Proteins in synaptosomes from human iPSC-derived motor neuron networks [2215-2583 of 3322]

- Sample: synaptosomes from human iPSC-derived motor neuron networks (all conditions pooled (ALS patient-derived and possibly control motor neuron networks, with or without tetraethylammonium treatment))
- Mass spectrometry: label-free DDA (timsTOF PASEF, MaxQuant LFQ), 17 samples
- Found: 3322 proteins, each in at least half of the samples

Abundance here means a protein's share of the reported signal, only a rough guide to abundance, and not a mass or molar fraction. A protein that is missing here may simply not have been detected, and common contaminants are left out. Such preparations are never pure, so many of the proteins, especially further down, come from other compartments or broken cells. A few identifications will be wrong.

gene	protein	amount (ppm)	detected_in
C1orf198	Uncharacterized protein C1orf198	56	17/17
TMEM245	Transmembrane protein 245	56	16/17
TECPR1	Tectonin beta-propeller repeat-containing protein 1	56	17/17
DLG3	Disks large homolog 3	56	17/17
SMCHD1	Structural maintenance of chromosomes flexible hinge domain-containing protein 1	56	12/17
USP7	Ubiquitin carboxyl-terminal hydrolase 7	56	17/17
DSP	Desmoplakin	56	17/17
CHGA	Chromogranin-A	56	15/17
RBM12B	RNA-binding protein 12B	56	17/17
PACS2	Phosphofurin acidic cluster sorting protein 2	56	16/17
KSR1	Kinase suppressor of Ras 1	56	17/17
STAT3	Signal transducer and activator of transcription 3	56	13/17
IGF2R	Cation-independent mannose-6-phosphate receptor	56	13/17
NUP214	Nuclear pore complex protein Nup214	56	17/17
DISP2	Protein dispatched homolog 2	56	16/17
AP3M1	AP-3 complex subunit mu-1	56	15/17
GET3	ATPase GET3	56	17/17
RNMT	mRNA cap guanine-N(7) methyltransferase	56	17/17
TECPR2	Tectonin beta-propeller repeat-containing protein 2	56	15/17
THBS1	Thrombospondin-1	56	17/17
GFUS	GDP-L-fucose synthase	55	10/17
ISLR2	Immunoglobulin superfamily containing leucine-rich repeat protein 2	55	17/17
PROCR	Endothelial protein C receptor	55	14/17
PDE10A	cAMP and cAMP-inhibited cGMP 3',5'-cyclic phosphodiesterase 10A	55	14/17
MCM6	DNA replication licensing factor MCM6	55	15/17
QARS1	Glutamine--tRNA ligase	55	16/17
CNPY2	Protein canopy homolog 2	55	15/17
RAB11FIP5	Rab11 family-interacting protein 5	55	15/17
LUC7L	Putative RNA-binding protein Luc7-like 1	55	14/17
TTC27	Tetratricopeptide repeat protein 27	55	17/17
LSM14A	Protein LSM14 homolog A	55	13/17
TBC1D17	TBC1 domain family member 17	55	12/17
RBM15	RNA-binding protein 15	55	15/17
MEA1	Male-enhanced antigen 1	55	15/17
SMARCE1	SWI/SNF-related matrix-associated actin-dependent regulator of chromatin subfamily E member 1	55	15/17
GLCCI1	Glucocorticoid-induced transcript 1 protein	55	17/17
HOMER3	Homer protein homolog 3	55	17/17
OCIAD2	OCIA domain-containing protein 2	54	17/17
GPM6A	Neuronal membrane glycoprotein M6-a	54	15/17
SVOP	Synaptic vesicle 2-related protein	54	17/17
RGS3	Regulator of G-protein signaling 3	54	14/17
PTPN23	Tyrosine-protein phosphatase non-receptor type 23	54	17/17
WNK2	Serine/threonine-protein kinase WNK2	54	17/17
BORCS5	BLOC-1-related complex subunit 5	54	15/17
ROCK2	Rho-associated protein kinase 2	54	16/17
AP1G1	AP-1 complex subunit gamma-1	54	17/17
POLR2C	DNA-directed RNA polymerase II subunit RPB3	54	16/17
SLC4A1AP	Kanadaptin	54	13/17
XPO7	Exportin-7	54	16/17
MPP3	MAGUK p55 subfamily member 3	54	17/17
MTHFD2	Bifunctional methylenetetrahydrofolate dehydrogenase/cyclohydrolase, mitochondrial	54	16/17
ABL2	Tyrosine-protein kinase ABL2	54	17/17
RPS24	Small ribosomal subunit protein eS24	53	17/17
HNRNPA1L2	Heterogeneous nuclear ribonucleoprotein A1-like 2	53	16/17
C11orf54	Ester hydrolase C11orf54	53	17/17
YIF1B	Protein YIF1B	53	15/17
VPS28	Vacuolar protein sorting-associated protein 28 homolog	53	16/17
PGBD5	PiggyBac transposable element-derived protein 5	53	17/17
MTX1	Metaxin-1	53	16/17
BAG3	BAG family molecular chaperone regulator 3	53	13/17
WDR7	WD repeat-containing protein 7	53	17/17
FAM114A2	Protein FAM114A2	53	17/17
ILK	Scaffold protein ILK	53	17/17
NUDCD3	NudC domain-containing protein 3	53	17/17
ERLIN2	Erlin-2	53	17/17
ACTL6A	Actin-like protein 6A	53	12/17
CARS1	Cysteine--tRNA ligase, cytoplasmic	53	13/17
TIMM8A	Mitochondrial import inner membrane translocase subunit Tim8 A	53	15/17
PTPRF	Receptor-type tyrosine-protein phosphatase F	53	17/17
HCN4	Potassium/sodium hyperpolarization-activated cyclic nucleotide-gated channel 4	53	17/17
PGAM5	Serine/threonine-protein phosphatase PGAM5, mitochondrial	53	17/17
EXOSC4	Exosome complex component RRP41	53	17/17
MAGI1	Membrane-associated guanylate kinase, WW and PDZ domain-containing protein 1	53	17/17
ACBD7	Acyl-CoA-binding domain-containing protein 7	53	16/17
RANBP9	Ran-binding protein 9	53	17/17
NDUFV3	NADH dehydrogenase [ubiquinone] flavoprotein 3, mitochondrial	52	15/17
XRCC1	DNA repair protein XRCC1	52	13/17
CST3	Cystatin-C	52	14/17
ZRANB2	Zinc finger Ran-binding domain-containing protein 2	52	17/17
NUP62	Nuclear pore glycoprotein p62	52	14/17
PAK5	Serine/threonine-protein kinase PAK 5	52	16/17
RANBP3	Ran-binding protein 3	52	16/17
MYEF2	Myelin expression factor 2	52	9/17
IRS4	Insulin receptor substrate 4	52	13/17
EPS15	Epidermal growth factor receptor substrate 15	52	15/17
DNPH1	5-hydroxymethyl-dUMP N-hydrolase	52	17/17
ZNF638	Zinc finger protein 638	52	15/17
CPOX	Oxygen-dependent coproporphyrinogen-III oxidase, mitochondrial	52	16/17
SART3	Spliceosome associated factor 3, U4/U6 recycling protein	52	17/17
FKBP1B	Peptidyl-prolyl cis-trans isomerase FKBP1B	52	17/17
RAI14	Ankycorbin	52	17/17
CLIP1	CAP-Gly domain-containing linker protein 1	51	17/17
NUP54	Nucleoporin p54	51	12/17
MAPK8IP1	C-Jun-amino-terminal kinase-interacting protein 1	51	17/17
AKR1C2	Aldo-keto reductase family 1 member C2	51	17/17
GABARAPL2	Gamma-aminobutyric acid receptor-associated protein-like 2	51	17/17
DNAAF5	Dynein axonemal assembly factor 5	51	14/17
ADGRB3	Adhesion G protein-coupled receptor B3	51	17/17
AP2A2	AP-2 complex subunit alpha-2	51	17/17
GSR	Glutathione reductase, mitochondrial	51	15/17
LTA4H	Leukotriene A-4 hydrolase	51	14/17
PLBD2	Putative phospholipase B-like 2	51	17/17
IFT27	Intraflagellar transport protein 27 homolog	51	17/17
TAOK1	Serine/threonine-protein kinase TAO1	51	16/17
STRN3	Striatin-3	51	16/17
GNB5	Guanine nucleotide-binding protein subunit beta-5	51	14/17
HDGFL3	Hepatoma-derived growth factor-related protein 3	51	16/17
VIPAS39	Spermatogenesis-defective protein 39 homolog	51	17/17
GABRB3	Gamma-aminobutyric acid receptor subunit beta-3	51	16/17
KIDINS220	Kinase D-interacting substrate of 220 kDa	51	17/17
NUP153	Nuclear pore complex protein Nup153	50	15/17
PLXNA4	Plexin-A4	50	17/17
POLR2A	DNA-directed RNA polymerase II subunit RPB1	50	17/17
PANK2	Pantothenate kinase 2, mitochondrial	50	15/17
MRPL15	Large ribosomal subunit protein uL15m	50	15/17
NUCB1	Nucleobindin-1	50	17/17
MRPL23	Large ribosomal subunit protein uL23m	50	16/17
RTRAF	RNA transcription, translation and transport factor protein	50	11/17
MCAM	Cell surface glycoprotein MUC18	50	16/17
NDUFAF2	NADH dehydrogenase [ubiquinone] 1 alpha subcomplex assembly factor 2	50	10/17
ACBD3	Golgi resident protein GCP60	50	14/17
SUGP2	SURP and G-patch domain-containing protein 2	50	17/17
MYO1B	Unconventional myosin-Ib	50	17/17
DOCK3	Dedicator of cytokinesis protein 3	50	17/17
GORASP2	Golgi reassembly-stacking protein 2	50	16/17
SLC39A10	Zinc transporter ZIP10	50	15/17
MRPL46	Large ribosomal subunit protein mL46	50	17/17
MAPK8IP3	C-Jun-amino-terminal kinase-interacting protein 3	49	17/17
AIDA	Axin interactor, dorsalization-associated protein	49	16/17
WASF2	Actin-binding protein WASF2	49	16/17
LMTK3	Serine/threonine-protein kinase LMTK3	49	16/17
FAHD2A/FAHD2B	Oxaloacetate tautomerase FAHD2A, mitochondrial	49	16/17
ROGDI	Protein rogdi homolog	49	15/17
PSMB3	Proteasome subunit beta type-3	49	17/17
AHCYL1	S-adenosylhomocysteine hydrolase-like protein 1	49	15/17
EFTUD2	116 kDa U5 small nuclear ribonucleoprotein component	49	16/17
STMN4	Stathmin-4	49	15/17
MAP7D2	MAP7 domain-containing protein 2	49	16/17
SLC20A2	Sodium-dependent phosphate transporter 2	49	14/17
C5orf22	UPF0489 protein C5orf22	49	12/17
NXN	Nucleoredoxin	49	15/17
ASMTL	Probable bifunctional dTTP/UTP pyrophosphatase/methyltransferase protein	49	15/17
FKBP5	Peptidyl-prolyl cis-trans isomerase FKBP5	49	17/17
RDH11	Retinol dehydrogenase 11	49	17/17
RAB3B	Ras-related protein Rab-3B	49	17/17
SHANK2	SH3 and multiple ankyrin repeat domains protein 2	48	17/17
BYSL	Bystin	48	15/17
TPPP	Tubulin polymerization-promoting protein	48	17/17
RPN2	Dolichyl-diphosphooligosaccharide--protein glycosyltransferase subunit 2	48	16/17
BID	BH3-interacting domain death agonist	48	12/17
PRKCE	Protein kinase C epsilon type	48	17/17
COPS7B	COP9 signalosome complex subunit 7b	48	14/17
GSN	Gelsolin	48	16/17
ADD2	Beta-adducin	48	11/17
GNA13	Guanine nucleotide-binding protein subunit alpha-13	48	17/17
EIF3L	Eukaryotic translation initiation factor 3 subunit L	48	14/17
NF1	Neurofibromin	48	17/17
GPKOW	G-patch domain and KOW motifs-containing protein	48	17/17
ABR	Active breakpoint cluster region-related protein	48	17/17
PODXL2	Podocalyxin-like protein 2	48	17/17
GTF3C1	General transcription factor 3C polypeptide 1	48	16/17
DNAJC8	DnaJ homolog subfamily C member 8	47	13/17
IK	Protein Red	47	16/17
POLR1C	DNA-directed RNA polymerases I and III subunit RPAC1	47	14/17
ACTL6B	Actin-like protein 6B	47	15/17
NUDT14	Uridine diphosphate glucose pyrophosphatase NUDT14	47	16/17
AFG3L2	Mitochondrial inner membrane m-AAA protease component AFG3L2	47	17/17
DFFA	DNA fragmentation factor subunit alpha	47	16/17
MCM3	DNA replication licensing factor MCM3	47	17/17
HMGN4	High mobility group nucleosome-binding domain-containing protein 4	47	15/17
CELSR2	Cadherin EGF LAG seven-pass G-type receptor 2	47	17/17
OSBPL9	Oxysterol-binding protein-related protein 9	47	16/17
UGDH	UDP-glucose 6-dehydrogenase	47	17/17
SNRPC	U1 small nuclear ribonucleoprotein C	47	14/17
PCBP2	Poly(rC)-binding protein 2	47	12/17
SARM1	NAD(+) hydrolase SARM1	47	17/17
DDX23	Probable ATP-dependent RNA helicase DDX23	47	15/17
SCAMP2	Secretory carrier-associated membrane protein 2	47	13/17
SPATA33	Spermatogenesis-associated protein 33	47	15/17
PGM1	Phosphoglucomutase-1	47	17/17
PCDHGB6/PCDHGB7/PCDHGB5	Protocadherin gamma-B6	47	15/17
ACADVL	Very long-chain specific acyl-CoA dehydrogenase, mitochondrial	47	17/17
SMAP2	Stromal membrane-associated protein 2	47	17/17
CLIC4	Chloride intracellular channel protein 4	47	17/17
TXNDC5	Thioredoxin domain-containing protein 5	47	15/17
VTI1B	Vesicle transport through interaction with t-SNAREs homolog 1B	46	17/17
TERF2IP	Telomeric repeat-binding factor 2-interacting protein 1	46	17/17
ANP32E	Acidic leucine-rich nuclear phosphoprotein 32 family member E	46	16/17
API5	Apoptosis inhibitor 5	46	13/17
EHD4	EH domain-containing protein 4	46	14/17
EEA1	Early endosome antigen 1	46	17/17
ZNF598	E3 ubiquitin-protein ligase ZNF598	46	17/17
NDUFA10	NADH dehydrogenase [ubiquinone] 1 alpha subcomplex subunit 10, mitochondrial	46	16/17
THSD7A	Thrombospondin type-1 domain-containing protein 7A	46	13/17
ABCF1	ATP-binding cassette sub-family F member 1	46	17/17
SYNGR3	Synaptogyrin-3	46	16/17
ADI1	Acireductone dioxygenase	46	14/17
CSNK1D	Casein kinase I isoform delta	46	17/17
CLNS1A	Methylosome subunit pICln	46	14/17
FTL	Ferritin light chain	46	17/17
KCMF1	E3 ubiquitin-protein ligase KCMF1	46	16/17
COX20	Cytochrome c oxidase assembly protein COX20, mitochondrial	46	13/17
PPP6R2	Serine/threonine-protein phosphatase 6 regulatory subunit 2	45	17/17
LIG3	DNA ligase 3	45	15/17
AP3M2	AP-3 complex subunit mu-2	45	15/17
CHL1	Neural cell adhesion molecule L1-like protein	45	17/17
BCAS3	BCAS3 microtubule associated cell migration factor	45	16/17
CDC5L	Cell division cycle 5-like protein	45	15/17
GPR50	Melatonin-related receptor	45	13/17
UGP2	UTP--glucose-1-phosphate uridylyltransferase	45	16/17
COPS7A	COP9 signalosome complex subunit 7a	45	16/17
SUMO1/SUMO1P1	Small ubiquitin-related modifier 1	45	14/17
AGO1	Protein argonaute-1	45	16/17
LSM4	U6 snRNA-associated Sm-like protein LSm4	45	12/17
NUDT5	ADP-sugar pyrophosphatase	45	16/17
NDUFA8	NADH dehydrogenase [ubiquinone] 1 alpha subcomplex subunit 8	45	15/17
CRK	Adapter molecule crk	45	15/17
PDPK2P/PDPK1	Putative 3-phosphoinositide-dependent protein kinase 2	45	13/17
KIAA1191	Putative monooxygenase p33MONOX	45	17/17
TBC1D10A	TBC1 domain family member 10A	45	14/17
ACTG1	Actin, cytoplasmic 2	45	12/17
NAA30	N-alpha-acetyltransferase 30	45	13/17
UFM1	Ubiquitin-fold modifier 1	45	17/17
SART1	U4/U6.U5 tri-snRNP-associated protein 1	45	17/17
TCERG1	Transcription elongation regulator 1	44	16/17
CELSR3	Cadherin EGF LAG seven-pass G-type receptor 3	44	17/17
FEN1	Flap endonuclease 1	44	13/17
SNX15	Sorting nexin-15	44	16/17
WBP2	WW domain-binding protein 2	44	15/17
TSPAN7	Tetraspanin-7	44	17/17
SNW1	SNW domain-containing protein 1	44	14/17
CTSB	Cathepsin B	44	15/17
C1QA	Complement C1q subcomponent subunit A	44	10/17
CSNK2A2	Casein kinase II subunit alpha'	44	16/17
RRP1B	Ribosomal RNA processing protein 1 homolog B	44	16/17
ZNF207	BUB3-interacting and GLEBS motif-containing protein ZNF207	44	16/17
ACYP1	Acylphosphatase-1	44	17/17
PCSK1	Neuroendocrine convertase 1	44	17/17
SEC62	Translocation protein SEC62	44	17/17
ARHGAP23	Rho GTPase-activating protein 23	44	17/17
IDH3A	Isocitrate dehydrogenase [NAD] subunit alpha, mitochondrial	44	17/17
OSBPL6	Oxysterol-binding protein-related protein 6	44	17/17
SNRPA1	U2 small nuclear ribonucleoprotein A'	44	17/17
TMOD1	Tropomodulin-1	44	17/17
RBM10	RNA-binding protein 10	43	17/17
TRMT10C	tRNA methyltransferase 10 homolog C	43	15/17
WDR44	WD repeat-containing protein 44	43	16/17
HECTD1	E3 ubiquitin-protein ligase HECTD1	43	15/17
UBL5	Ubiquitin-like protein 5	43	11/17
NEFH	Neurofilament heavy polypeptide	43	17/17
MB21D2	Nucleotidyltransferase MB21D2	43	17/17
GPS1	COP9 signalosome complex subunit 1	43	15/17
PPDPF	Pancreatic progenitor cell differentiation and proliferation factor	43	15/17
SRP19	Signal recognition particle 19 kDa protein	43	16/17
LBR	Delta(14)-sterol reductase LBR	43	14/17
CFAP36	Cilia- and flagella-associated protein 36	43	15/17
CCDC47	PAT complex subunit CCDC47	43	17/17
CPSF7	Cleavage and polyadenylation specificity factor subunit 7	43	15/17
MRPL47	Large ribosomal subunit protein uL29m	43	16/17
BCAM	Basal cell adhesion molecule	43	17/17
AK4	Adenylate kinase 4, mitochondrial	43	14/17
DDX56	Probable ATP-dependent RNA helicase DDX56	43	11/17
HERC4	Probable E3 ubiquitin-protein ligase HERC4	43	17/17
ARL6IP5	PRA1 family protein 3	42	16/17
AMOT	Angiomotin	42	10/17
GTF2I	General transcription factor II-I	42	16/17
HPCA/HPCAL1	Neuron-specific calcium-binding protein hippocalcin	42	16/17
SF3B3	Splicing factor 3B subunit 3	42	13/17
DOCK11	Dedicator of cytokinesis protein 11	42	15/17
EXOSC10	Exosome complex component 10	42	11/17
SPECC1L	Cytospin-A	42	17/17
MPZL1	Myelin protein zero-like protein 1	42	14/17
PCCB	Propionyl-CoA carboxylase beta chain, mitochondrial	42	16/17
RPAP3	RNA polymerase II-associated protein 3	42	16/17
ARMCX1	Armadillo repeat-containing X-linked protein 1	42	17/17
BAZ1A	Bromodomain adjacent to zinc finger domain protein 1A	42	13/17
TFAM	Transcription factor A, mitochondrial	42	13/17
NHLRC2	NHL repeat-containing protein 2	42	17/17
GOLGA3	Golgin subfamily A member 3	42	16/17
PPIF	Peptidyl-prolyl cis-trans isomerase F, mitochondrial	42	15/17
CCDC43	Coiled-coil domain-containing protein 43	42	16/17
NUP88	Nuclear pore complex protein Nup88	41	16/17
MAX	Protein max	41	12/17
ARHGAP36	Rho GTPase-activating protein 36	41	16/17
FAM177A1	Protein FAM177A1	41	14/17
HSPA13	Heat shock 70 kDa protein 13	41	12/17
CDC42SE2	CDC42 small effector protein 2	41	14/17
ME1	NADP-dependent malic enzyme	41	15/17
EVL	Ena/VASP-like protein	41	16/17
XPO5	Exportin-5	41	17/17
VPS18	Vacuolar protein sorting-associated protein 18 homolog	41	16/17
LRRFIP2	Leucine-rich repeat flightless-interacting protein 2	41	14/17
GPC1	Glypican-1	41	17/17
MEIS1/MEIS2	Homeobox protein Meis1	41	13/17
RRM1	Ribonucleoside-diphosphate reductase large subunit	41	13/17
IDE	Insulin-degrading enzyme	41	15/17
APBB1	Amyloid beta precursor protein binding family B member 1	41	17/17
SMARCC1	SWI/SNF complex subunit SMARCC1	41	14/17
LSM7	U6 snRNA-associated Sm-like protein LSm7	41	15/17
IQGAP1	Ras GTPase-activating-like protein IQGAP1	41	15/17
CHMP2B	Charged multivesicular body protein 2b	41	16/17
UBXN2B	UBX domain-containing protein 2B	41	16/17
DICER1	Endoribonuclease Dicer	40	16/17
AKAP9	A-kinase anchor protein 9	40	9/17
DDX20	Probable ATP-dependent RNA helicase DDX20	40	13/17
FGD4	FYVE, RhoGEF and PH domain-containing protein 4	40	17/17
RAB8A	Ras-related protein Rab-8A	40	16/17
TOR1AIP1	Torsin-1A-interacting protein 1	40	15/17
STAU2	Double-stranded RNA-binding protein Staufen homolog 2	40	17/17
ADNP	Activity-dependent neuroprotector homeobox protein	40	11/17
SERPING1	Plasma protease C1 inhibitor	40	14/17
PNN	Pinin	40	16/17
EIF2S2	Eukaryotic translation initiation factor 2 subunit 2	40	17/17
MRTO4	mRNA turnover protein 4 homolog	40	10/17
TRIP4	Activating signal cointegrator 1	40	13/17
FDFT1	Squalene synthase	40	15/17
QTRT1	Queuine tRNA-ribosyltransferase catalytic subunit 1	40	12/17
SMYD3	Histone-lysine N-methyltransferase SMYD3	40	16/17
CHN1	N-chimaerin	40	16/17
TUBGCP3	Gamma-tubulin complex component 3	40	11/17
SORD	Sorbitol dehydrogenase	40	15/17
PCCA	Propionyl-CoA carboxylase alpha chain, mitochondrial	40	17/17
EGF	Pro-epidermal growth factor	40	11/17
MMAB	Corrinoid adenosyltransferase MMAB	39	13/17
HACD3	Very-long-chain (3R)-3-hydroxyacyl-CoA dehydratase 3	39	13/17
CLUH	Clustered mitochondria protein homolog	39	14/17
BORCS7	BLOC-1-related complex subunit 7	39	17/17
KIAA0513	Uncharacterized protein KIAA0513	39	15/17
NDUFS7	NADH dehydrogenase [ubiquinone] iron-sulfur protein 7, mitochondrial	39	17/17
METTL3	N(6)-adenosine-methyltransferase catalytic subunit METTL3	39	12/17
TMX2	Thioredoxin-related transmembrane protein 2	39	13/17
CHMP7	Charged multivesicular body protein 7	39	14/17
NUP205	Nuclear pore complex protein Nup205	39	11/17
LIN7B	Protein lin-7 homolog B	39	13/17
GCLM	Glutamate--cysteine ligase regulatory subunit	39	14/17
PLXNB2	Plexin-B2	39	16/17
ATG7	Ubiquitin-like modifier-activating enzyme ATG7	39	16/17
TFCP2/UBP1	Alpha-globin transcription factor CP2	39	14/17
ESYT2	Extended synaptotagmin-2	39	15/17
RFC5	Replication factor C subunit 5	39	17/17
SCYL2	SCY1-like protein 2	39	16/17
NUP85	Nuclear pore complex protein Nup85	39	12/17
PCDHB3/PCDHB2	Protocadherin beta-3	39	16/17
SON	Protein SON	39	15/17
ARHGEF11	Rho guanine nucleotide exchange factor 11	38	17/17
MAN2B1	Lysosomal alpha-mannosidase	38	14/17
UQCC6	Ubiquinol-cytochrome c reductase complex assembly factor 6	38	15/17
NUDT3	Diphosphoinositol polyphosphate phosphohydrolase 1	38	17/17
CYFIP1	Cytoplasmic FMR1-interacting protein 1	38	15/17
MRPS31	Small ribosomal subunit protein mS31	38	16/17
MXRA5	Matrix-remodeling-associated protein 5	38	16/17
LRRC59	Leucine-rich repeat-containing protein 59	38	16/17
EXOC2	Exocyst complex component 2	38	13/17
TACC3	Transforming acidic coiled-coil-containing protein 3	38	9/17
SALL2	Sal-like protein 2	38	14/17
NEMF	Ribosome quality control complex subunit NEMF	38	17/17
DBNL	Drebrin-like protein	38	10/17
ZNF280C	Zinc finger protein 280C	38	12/17
SLC35F6	Solute carrier family 35 member F6	38	14/17
PYGL	Glycogen phosphorylase, liver form	38	14/17
EIF5B	Eukaryotic translation initiation factor 5B	38	13/17
H2BC13	Histone H2B type 1-L	38	14/17
KIFBP	KIF-binding protein	38	14/17
NCS1	Neuronal calcium sensor 1	38	17/17
SH3KBP1	SH3 domain-containing kinase-binding protein 1	38	13/17
SRP72	Signal recognition particle subunit SRP72	38	13/17
IDH3B	Isocitrate dehydrogenase [NAD] subunit beta, mitochondrial	38	13/17
ITPRID1	Protein ITPRID1	38	9/17
PRMT1	Protein arginine N-methyltransferase 1	37	16/17